## clec-83 – C-type LECtin, Caenorhabditis elegans [Q9N3B9]

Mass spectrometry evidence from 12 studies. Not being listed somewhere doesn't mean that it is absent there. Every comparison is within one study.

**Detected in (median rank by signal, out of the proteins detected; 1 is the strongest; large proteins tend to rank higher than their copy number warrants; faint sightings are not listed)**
• intestine	rank 1200 of 2100 (1 study)
• whole body	rank 2100 of 5100 (3 studies, 1000 to 2200)
• whole organism	rank 1900 of 3500 (2 studies, 1200 to 2600)
• whole animal	rank 1600 of 2200 (1 study)
• larva	rank 1900 of 3300 (1 study)
• young adult	rank 2800 of 5200 (2 studies, 2400 to 3300)

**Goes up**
• UV-B (60 mJ/cm2, 6 h) vs mock treatment, in whole L1 larvae of Caenorhabditis elegans (wild type N2): 5.2-fold (n=5)
• UV-B (60 mJ/cm2, 6 h) vs mock treatment, in whole L1 larvae of Caenorhabditis elegans lin-52(n771) mutants: 3.6-fold (n=5)
• L3 larvae (exiting dauer) vs dauer larvae, in whole daf-2(e1370) mutant Caenorhabditis elegans larvae: quantified only in L3 larva (n=3)
• day 6 vs day 0, wild type, in insoluble protein aggregates from Caenorhabditis elegans: quantified only in wt D6 (n=3)
• daf-2(e1370) vs wild type, both at day 15 of adulthood, in whole adult C. elegans worms: 1.8-fold (n=4)
• adult day 12 vs adult day 2, both control RNAi, in whole adult Caenorhabditis elegans worms fed E. coli HT115: 1.5-fold (n=5)
• metformin (100 mM) vs untreated, in wild-type worms, in whole wild-type Caenorhabditis elegans worms grown on E. coli: 2.1-fold (n=3)

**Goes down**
• cisplatin (300 ug/ml, 6 h) vs untreated, in sek-1 mutants, in 1-day-old adult Caenorhabditis elegans sek-1 mutant worms: 1.5-fold (n=4)

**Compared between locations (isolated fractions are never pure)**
• gonad vs intestine, single-worm tissue, in Caenorhabditis elegans: quantified only in intestine, 1 worm (n=6)